**Metabolite changes in human UMRC-2 renal carcinoma cells overexpressing wild-type SLC1A1**

SLC1A1, also called EAAT3, is a sodium-dependent transporter that brings aspartate and glutamate into cells. It is implicated as a metabolic dependency in clear cell renal cell carcinoma. UMRC-2 cells, a pVHL-deficient kidney cancer line, were made to stably overexpress wild-type SLC1A1. These were compared with cells expressing blue fluorescent protein as a control.

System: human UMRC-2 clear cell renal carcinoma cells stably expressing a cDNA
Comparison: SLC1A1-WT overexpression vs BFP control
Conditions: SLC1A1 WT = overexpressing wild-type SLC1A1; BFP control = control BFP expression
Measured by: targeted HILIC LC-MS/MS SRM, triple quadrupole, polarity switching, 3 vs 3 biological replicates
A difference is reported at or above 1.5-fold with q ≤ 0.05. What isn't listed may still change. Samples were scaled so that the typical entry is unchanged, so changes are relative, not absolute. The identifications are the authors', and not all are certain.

Of 153 compounds tested, none was higher and 2 lower in “SLC1A1 WT” than in “BFP control”.

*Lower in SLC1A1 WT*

| name | fold change | replicates agreeing |
| --- | --- | --- |
| NADP+ | 1.6-fold | 3/3 |
| Glycerophosphocholine | 1.6-fold | 3/3 |

Few metabolites passed the test for change when wild-type SLC1A1 was overexpressed; NADP+ and glycerophosphocholine fell, each by about 1.6-fold. Cells expressing the R445W mutant form did not share these decreases.